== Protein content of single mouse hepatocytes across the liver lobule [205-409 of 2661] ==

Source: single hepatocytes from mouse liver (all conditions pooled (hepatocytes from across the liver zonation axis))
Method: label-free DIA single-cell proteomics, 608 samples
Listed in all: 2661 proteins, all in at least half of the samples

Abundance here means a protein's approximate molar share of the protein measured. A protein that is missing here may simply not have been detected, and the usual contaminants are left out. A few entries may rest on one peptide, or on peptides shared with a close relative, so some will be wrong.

Rps8 (Small ribosomal subunit protein eS8): 0.1%, found in 578 of 608; Pdia6 (Protein disulfide-isomerase A6): 0.1%, found in 483 of 608; Slc25a3 (Solute carrier family 25 member 3): 0.1%, found in 468 of 608; Gstk1 (Glutathione S-transferase kappa 1): 0.099%, found in 312 of 608; Mpst (3-mercaptopyruvate sulfurtransferase): 0.099%, found in 490 of 608; Ndufa3 (NADH dehydrogenase [ubiquinone] 1 alpha subcomplex subunit 3): 0.099%, found in 574 of 608; Idh1 (Isocitrate dehydrogenase [NADP] cytoplasmic): 0.099%, found in 525 of 608; Ephx2 (Bifunctional epoxide hydrolase 2): 0.098%, found in 329 of 608; Bhmt (Betaine--homocysteine S-methyltransferase 1): 0.098%, found in 466 of 608; Timm9 (Mitochondrial import inner membrane translocase subunit Tim9): 0.097%, found in 592 of 608; Dmgdh (Dimethylglycine dehydrogenase, mitochondrial): 0.097%, found in 404 of 608; Gsta1 (Glutathione S-transferase A1): 0.097%, found in 570 of 608; Macroh2a1 (Core histone macro-H2A.1): 0.096%, found in 545 of 608; Rpl24 (Large ribosomal subunit protein eL24): 0.096%, found in 512 of 608; Sfxn1 (Sideroflexin-1): 0.095%, found in 519 of 608; Serpina1d (Alpha-1-antitrypsin 1-4): 0.094%, found in 520 of 608; Tmed10 (Transmembrane emp24 domain-containing protein 10): 0.093%, found in 573 of 608; Hmgcl (Hydroxymethylglutaryl-CoA lyase, mitochondrial): 0.093%, found in 584 of 608; Mdh1 (Malate dehydrogenase, cytoplasmic): 0.093%, found in 531 of 608; Msra (Mitochondrial peptide methionine sulfoxide reductase): 0.093%, found in 576 of 608; Rpl28 (Large ribosomal subunit protein eL28): 0.093%, found in 402 of 608; Mtco2 (Cytochrome c oxidase subunit 2): 0.091%, found in 508 of 608; Maob (Amine oxidase [flavin-containing] B): 0.091%, found in 502 of 608; Acaa1b (3-ketoacyl-CoA thiolase B, peroxisomal): 0.09%, found in 559 of 608; Myl12b (Myosin regulatory light chain 12B): 0.09%, found in 602 of 608; Rps18 (Small ribosomal subunit protein uS13): 0.089%, found in 568 of 608; Ndufb5 (NADH dehydrogenase [ubiquinone] 1 beta subcomplex subunit 5, mitochondrial): 0.089%, found in 594 of 608; Cyp2c50 (Cytochrome P450 2C50): 0.088%, found in 514 of 608; Lactb2 (Endoribonuclease LACTB2): 0.086%, found in 596 of 608; Hsd17b13 (17-beta-hydroxysteroid dehydrogenase 13): 0.086%, found in 514 of 608.
Rpl31 (Large ribosomal subunit protein eL31): 0.086%, found in 504 of 608; Ndufa12 (NADH dehydrogenase [ubiquinone] 1 alpha subcomplex subunit 12): 0.086%, found in 594 of 608; Hsd17b12 (Very-long-chain 3-oxoacyl-CoA reductase): 0.086%, found in 568 of 608; Ndufs3 (NADH dehydrogenase [ubiquinone] iron-sulfur protein 3, mitochondrial): 0.085%, found in 485 of 608; Pdia4 (Protein disulfide-isomerase A4): 0.085%, found in 447 of 608; Prkcsh (Glucosidase 2 subunit beta): 0.085%, found in 566 of 608; Rps3 (Small ribosomal subunit protein uS3): 0.085%, found in 566 of 608; Aldob (Fructose-bisphosphate aldolase B): 0.084%, found in 348 of 608; Rpl21 (Large ribosomal subunit protein eL21): 0.084%, found in 558 of 608; Cox7c (Cytochrome c oxidase subunit 7C, mitochondrial): 0.084%, found in 604 of 608; Cox6b1 (Cytochrome c oxidase subunit 6B1): 0.084%, found in 602 of 608; Shmt2 (Serine hydroxymethyltransferase, mitochondrial): 0.083%, found in 491 of 608; Ddost (Dolichyl-diphosphooligosaccharide--protein glycosyltransferase 48 kDa subunit): 0.083%, found in 518 of 608; Ech1 (Delta(3,5)-Delta(2,4)-dienoyl-CoA isomerase, mitochondrial): 0.082%, found in 559 of 608; Dbt (Lipoamide acyltransferase component of branched-chain alpha-keto acid dehydrogenase complex, mitochondrial): 0.082%, found in 416 of 608; Abcd3 (ATP-binding cassette sub-family D member 3): 0.081%, found in 400 of 608; Fbp1 (Fructose-1,6-bisphosphatase 1): 0.081%, found in 517 of 608; Phyh (Phytanoyl-CoA dioxygenase, peroxisomal): 0.081%, found in 518 of 608; Cyp3a11 (Cytochrome P450 3A11): 0.081%, found in 528 of 608; Pdia5 (Protein disulfide-isomerase A5): 0.08%, found in 554 of 608; Rpl3 (Large ribosomal subunit protein uL3): 0.079%, found in 525 of 608; Cyb5b (Cytochrome b5 type B): 0.079%, found in 584 of 608; Aldh7a1 (Alpha-aminoadipic semialdehyde dehydrogenase): 0.078%, found in 592 of 608; Chdh (Choline dehydrogenase, mitochondrial): 0.078%, found in 561 of 608; Rpl36 (Large ribosomal subunit protein eL36): 0.078%, found in 578 of 608; Acsm1 (Acyl-coenzyme A synthetase ACSM1, mitochondrial): 0.078%, found in 544 of 608; Rpl23 (Large ribosomal subunit protein uL14): 0.078%, found in 592 of 608; Hspa8 (Heat shock cognate 71 kDa protein): 0.078%, found in 482 of 608; Rpl17 (Large ribosomal subunit protein uL22): 0.078%, found in 554 of 608; Ephx1 (Epoxide hydrolase 1): 0.077%, found in 485 of 608.
Acadvl (Very long-chain specific acyl-CoA dehydrogenase, mitochondrial): 0.077%, found in 419 of 608; Coa3 (Cytochrome c oxidase assembly factor 3 homolog, mitochondrial): 0.077%, found in 606 of 608; Ndufs4 (NADH dehydrogenase [ubiquinone] iron-sulfur protein 4, mitochondrial): 0.077%, found in 422 of 608; Asl (Argininosuccinate lyase): 0.076%, found in 515 of 608; Por (NADPH--cytochrome P450 reductase): 0.076%, found in 369 of 608; Rab11b (Ras-related protein Rab-11B): 0.076%, found in 565 of 608; Acox1 (Peroxisomal acyl-coenzyme A oxidase 1): 0.076%, found in 382 of 608; Acad11 (Acyl-CoA dehydrogenase family member 11): 0.076%, found in 505 of 608; Tecr (Very-long-chain enoyl-CoA reductase): 0.075%, found in 597 of 608; Cth (Cystathionine gamma-lyase): 0.075%, found in 543 of 608; Mtfp1 (Mitochondrial fission process protein 1): 0.075%, found in 550 of 608; Pcca (Propionyl-CoA carboxylase alpha chain, mitochondrial): 0.075%, found in 451 of 608; Ndufa6 (NADH dehydrogenase [ubiquinone] 1 alpha subcomplex subunit 6): 0.075%, found in 570 of 608; Ndufb9 (NADH dehydrogenase [ubiquinone] 1 beta subcomplex subunit 9): 0.074%, found in 575 of 608; Vim (Vimentin): 0.074%, found in 503 of 608; Rpl9 (Large ribosomal subunit protein uL6): 0.074%, found in 573 of 608; Pgk1 (Phosphoglycerate kinase 1): 0.073%, found in 543 of 608; Rps3a (Small ribosomal subunit protein eS1): 0.072%, found in 520 of 608; Rpl11 (Large ribosomal subunit protein uL5): 0.072%, found in 572 of 608; Rps4x (Small ribosomal subunit protein eS4): 0.072%, found in 491 of 608; Suox (Sulfite oxidase, mitochondrial): 0.071%, found in 579 of 608; Rap1a (Ras-related protein Rap-1A): 0.071%, found in 582 of 608; Reep6 (Receptor expression-enhancing protein 6): 0.071%, found in 534 of 608; Slc27a5 (Long-chain fatty acid transport protein 5): 0.07%, found in 414 of 608; Bcap31 (B-cell receptor-associated protein 31): 0.07%, found in 452 of 608; Cyp2d26 (Cytochrome P450 2D26): 0.068%, found in 546 of 608; Tpi1 (Triosephosphate isomerase): 0.068%, found in 549 of 608; Mccc1 (Methylcrotonoyl-CoA carboxylase subunit alpha, mitochondrial): 0.068%, found in 546 of 608; Gm4952 (Glycine N-acyltransferase-like protein): 0.068%, found in 416 of 608; Aadat (Kynurenine/alpha-aminoadipate aminotransferase, mitochondrial): 0.068%, found in 542 of 608.
Ndufa8 (NADH dehydrogenase [ubiquinone] 1 alpha subcomplex subunit 8): 0.068%, found in 519 of 608; Idh3a (Isocitrate dehydrogenase [NAD] subunit alpha, mitochondrial): 0.067%, found in 567 of 608; Ssr3 (Translocon-associated protein subunit gamma): 0.067%, found in 606 of 608; Agmat (Guanidino acid hydrolase, mitochondrial): 0.067%, found in 555 of 608; Gstm1 (Glutathione S-transferase Mu 1): 0.066%, found in 573 of 608; Got2 (Aspartate aminotransferase, mitochondrial): 0.066%, found in 518 of 608; Eno1 (Alpha-enolase): 0.066%, found in 558 of 608; Atp5mj (ATP synthase F(0) complex subunit j, mitochondrial): 0.066%, found in 592 of 608; Oat (Ornithine aminotransferase, mitochondrial): 0.066%, found in 466 of 608; Nadk2 (NAD kinase 2, mitochondrial): 0.065%, found in 561 of 608; Hsd17b8 ((3R)-3-hydroxyacyl-CoA dehydrogenase): 0.065%, found in 536 of 608; Apoe (Apolipoprotein E): 0.064%, found in 449 of 608; Trap1 (Heat shock protein 75 kDa, mitochondrial): 0.064%, found in 518 of 608; Nit2 (Omega-amidase NIT2): 0.064%, found in 566 of 608; Ugt1a1 (UDP-glucuronosyltransferase 1A1): 0.064%, found in 548 of 608; Echdc3 (Enoyl-CoA hydratase domain-containing protein 3, mitochondrial): 0.064%, found in 525 of 608; Eef1a1 (Elongation factor 1-alpha 1): 0.064%, found in 473 of 608; Cbr4 (3-oxoacyl-[acyl-carrier-protein] reductase): 0.064%, found in 461 of 608; Rpl35 (Large ribosomal subunit protein uL29): 0.064%, found in 545 of 608; Rps10 (Small ribosomal subunit protein eS10): 0.063%, found in 542 of 608; Mtnd1 (NADH-ubiquinone oxidoreductase chain 1): 0.062%, found in 548 of 608; Pmpcb (Mitochondrial-processing peptidase subunit beta): 0.062%, found in 584 of 608; Clybl (Citramalyl-CoA lyase, mitochondrial): 0.062%, found in 531 of 608; Hibch (3-hydroxyisobutyryl-CoA hydrolase, mitochondrial): 0.061%, found in 499 of 608; Acad8 (Isobutyryl-CoA dehydrogenase, mitochondrial): 0.061%, found in 499 of 608; Ces1f (Carboxylesterase 1F): 0.061%, found in 404 of 608; Nat8f1 (N-acetyltransferase 8F1): 0.06%, found in 584 of 608; Vapa (Vesicle-associated membrane protein-associated protein A): 0.06%, found in 530 of 608; Pipox (Peroxisomal sarcosine oxidase): 0.06%, found in 551 of 608; Cyp2c70 (Cytochrome P450 2C70): 0.059%, found in 500 of 608.
Kmo (Kynurenine 3-monooxygenase): 0.059%, found in 310 of 608; Dhrs1 (Dehydrogenase/reductase SDR family member 1): 0.059%, found in 551 of 608; Rps15 (Small ribosomal subunit protein uS19): 0.058%, found in 493 of 608; Sec61a2 (Protein transport protein Sec61 subunit alpha isoform 2): 0.058%, found in 607 of 608; Auh (Methylglutaconyl-CoA hydratase, mitochondrial): 0.058%, found in 573 of 608; Gstz1 (Maleylacetoacetate isomerase): 0.058%, found in 430 of 608; Rpl4 (Large ribosomal subunit protein uL4): 0.058%, found in 541 of 608; Acsl5 (Long-chain-fatty-acid--CoA ligase 5): 0.057%, found in 474 of 608; Rpl12 (Large ribosomal subunit protein uL11): 0.057%, found in 598 of 608; Lman1 (Protein ERGIC-53): 0.056%, found in 534 of 608; Echdc2 (Enoyl-CoA hydratase domain-containing protein 2, mitochondrial): 0.055%, found in 511 of 608; Ndufs7 (NADH dehydrogenase [ubiquinone] iron-sulfur protein 7, mitochondrial): 0.055%, found in 566 of 608; Fahd1 (Oxaloacetate tautomerase FAHD1, mitochondrial): 0.055%, found in 585 of 608; Atp5mg (ATP synthase F(0) complex subunit g, mitochondrial): 0.055%, found in 562 of 608; Eci2 (Enoyl-CoA delta isomerase 2): 0.055%, found in 558 of 608; Mccc2 (Methylcrotonoyl-CoA carboxylase beta chain, mitochondrial): 0.055%, found in 525 of 608; Ndufs1 (NADH-ubiquinone oxidoreductase 75 kDa subunit, mitochondrial): 0.054%, found in 401 of 608; Hsd17b2 (Estradiol 17-beta-dehydrogenase 2): 0.054%, found in 599 of 608; Rpn2 (Dolichyl-diphosphooligosaccharide--protein glycosyltransferase subunit 2): 0.054%, found in 466 of 608; Prodh (Proline dehydrogenase 1, mitochondrial): 0.054%, found in 460 of 608; Slc25a10 (Mitochondrial dicarboxylate carrier): 0.054%, found in 546 of 608; Ndufb10 (NADH dehydrogenase [ubiquinone] 1 beta subcomplex subunit 10): 0.053%, found in 545 of 608; Hpd (4-hydroxyphenylpyruvate dioxygenase): 0.053%, found in 556 of 608; Sec61a1 (Protein transport protein Sec61 subunit alpha isoform 1): 0.053%, found in 445 of 608; Lypla1 (Acyl-protein thioesterase 1): 0.053%, found in 564 of 608; Cyp2c23 (Cytochrome P450 2C44): 0.053%, found in 557 of 608; Ugt2a3 (UDP-glucuronosyltransferase 2A3): 0.053%, found in 464 of 608; Taf6l (TAF6-like RNA polymerase II p300/CBP-associated factor-associated factor 65 kDa subunit 6L): 0.053%, found in 527 of 608; Ndrg2 (Protein NDRG2): 0.053%, found in 563 of 608; Gpt2 (Alanine aminotransferase 2): 0.053%, found in 582 of 608.
Rab1a (Ras-related protein Rab-1A): 0.052%, found in 514 of 608; Ctsd (Cathepsin D): 0.052%, found in 563 of 608; Amacr (Alpha-methylacyl-CoA racemase): 0.052%, found in 522 of 608; Ogdh (2-oxoglutarate dehydrogenase complex component E1): 0.052%, found in 458 of 608; Mmut (Methylmalonyl-CoA mutase, mitochondrial): 0.051%, found in 494 of 608; Rpl14 (Large ribosomal subunit protein eL14): 0.051%, found in 585 of 608; Pah (Phenylalanine-4-hydroxylase): 0.051%, found in 505 of 608; Immt (MICOS complex subunit Mic60): 0.051%, found in 349 of 608; Qdpr (Dihydropteridine reductase): 0.05%, found in 582 of 608; Ndufs6 (NADH dehydrogenase [ubiquinone] iron-sulfur protein 6, mitochondrial): 0.05%, found in 594 of 608; Micos13 (MICOS complex subunit MIC13): 0.05%, found in 574 of 608; Pdha1 (Pyruvate dehydrogenase E1 component subunit alpha, somatic form, mitochondrial): 0.049%, found in 470 of 608; Timm8b (Mitochondrial import inner membrane translocase subunit Tim8 B): 0.049%, found in 588 of 608; Aldh3a2 (Aldehyde dehydrogenase family 3 member A2): 0.049%, found in 508 of 608; Ndufv2 (NADH dehydrogenase [ubiquinone] flavoprotein 2, mitochondrial): 0.049%, found in 603 of 608; Ahcy (Adenosylhomocysteinase): 0.049%, found in 433 of 608; Cltb (Clathrin light chain B): 0.049%, found in 525 of 608; Adh5 (Alcohol dehydrogenase class-3): 0.049%, found in 508 of 608; Mtch2 (Mitochondrial carrier homolog 2): 0.049%, found in 579 of 608; Cyp2c40 (Cytochrome P450 2C40): 0.049%, found in 506 of 608; Uqcr10 (Cytochrome b-c1 complex subunit 9): 0.048%, found in 586 of 608; Myl6 (Myosin light polypeptide 6): 0.048%, found in 592 of 608; Atp1b1 (Sodium/potassium-transporting ATPase subunit beta-1): 0.048%, found in 508 of 608; Erp29 (Endoplasmic reticulum resident protein 29): 0.048%, found in 607 of 608; Rab14 (Ras-related protein Rab-14): 0.048%, found in 518 of 608; Txndc5 (Thioredoxin domain-containing protein 5): 0.048%, found in 595 of 608; Acsm5 (Acyl-coenzyme A synthetase ACSM5, mitochondrial): 0.048%, found in 574 of 608; Ndufs8 (NADH dehydrogenase [ubiquinone] iron-sulfur protein 8, mitochondrial): 0.048%, found in 574 of 608; Surf4 (Surfeit locus protein 4): 0.048%, found in 574 of 608; Aqp9 (Aquaporin-9): 0.047%, found in 605 of 608.
Rps28 (Small ribosomal subunit protein eS28): 0.047%, found in 557 of 608; Mrpl12 (Large ribosomal subunit protein bL12m): 0.047%, found in 598 of 608; Bckdhb (2-oxoisovalerate dehydrogenase subunit beta, mitochondrial): 0.047%, found in 576 of 608; Slc25a20 (Mitochondrial carnitine/acylcarnitine carrier protein): 0.046%, found in 586 of 608; Rps27l (Small ribosomal subunit protein eS27-like): 0.046%, found in 575 of 608; Cyp27a1 (Sterol 26-hydroxylase, mitochondrial): 0.046%, found in 476 of 608; Amt (Aminomethyltransferase, mitochondrial): 0.046%, found in 569 of 608; Aldh1b1 (Aldehyde dehydrogenase X, mitochondrial): 0.046%, found in 362 of 608; Gnmt (Glycine N-methyltransferase): 0.046%, found in 567 of 608; Tmem19 (Transmembrane protein 19): 0.045%, found in 604 of 608; Rplp0 (Large ribosomal subunit protein uL10): 0.045%, found in 505 of 608; Stt3a (Dolichyl-diphosphooligosaccharide--protein glycosyltransferase subunit STT3A): 0.045%, found in 503 of 608; Cyp2j5 (Cytochrome P450 2J5): 0.044%, found in 503 of 608; Endog (Endonuclease G, mitochondrial): 0.044%, found in 407 of 608; Npm1 (Nucleophosmin): 0.044%, found in 489 of 608; Ndufb2 (NADH dehydrogenase [ubiquinone] 1 beta subcomplex subunit 2, mitochondrial): 0.044%, found in 496 of 608; Pgrmc2 (Membrane-associated progesterone receptor component 2): 0.044%, found in 591 of 608; Ndufs2 (NADH dehydrogenase [ubiquinone] iron-sulfur protein 2, mitochondrial): 0.044%, found in 513 of 608; Hsd11b1 (11-beta-hydroxysteroid dehydrogenase 1): 0.043%, found in 481 of 608; Hao1 (2-Hydroxyacid oxidase 1): 0.043%, found in 516 of 608; Hnrnpa3 (Heterogeneous nuclear ribonucleoprotein A3): 0.043%, found in 447 of 608; Slc10a1 (Hepatic sodium/bile acid cotransporter): 0.043%, found in 593 of 608; Haao (3-hydroxyanthranilate 3,4-dioxygenase): 0.042%, found in 554 of 608; Arpc4 (Actin-related protein 2/3 complex subunit 4): 0.042%, found in 576 of 608; Mlec (Malectin): 0.042%, found in 552 of 608.